## TGGT1_216880, Guanine nucleotide-binding protein, Toxoplasma gondii

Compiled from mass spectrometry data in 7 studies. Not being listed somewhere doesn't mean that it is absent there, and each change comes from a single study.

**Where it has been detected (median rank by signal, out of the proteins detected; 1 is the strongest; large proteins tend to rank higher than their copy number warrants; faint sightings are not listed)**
- cultured cells  #41 of 2600 (1 study)
- tachyzoites  #64 of 4400 (3 studies, 39 to 82)

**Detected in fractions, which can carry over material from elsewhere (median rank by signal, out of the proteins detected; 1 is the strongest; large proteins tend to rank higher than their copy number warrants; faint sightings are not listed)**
- tachyzoites, cytoskeleton  #62 of 980 (1 study)
- tachyzoites, secreted proteins  #90 of 610 (1 study)
- tachyzoites, vesicle-depleted supernatant  #150 of 510 (1 study)

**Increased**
- cultured human cells | Toxoplasma gondii infection vs uninfected | quantified only in infected (n=6)